DGDG 17:0_18:3

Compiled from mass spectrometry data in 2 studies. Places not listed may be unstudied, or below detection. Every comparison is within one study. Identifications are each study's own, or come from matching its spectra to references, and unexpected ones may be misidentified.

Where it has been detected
- aerial parts (Arabidopsis thaliana) | 1 study
- fruit (Fragaria x ananassa) | 1 study
- aerial parts (Oryza sativa) | 1 study
- aerial parts (Solanum melongena) | 1 study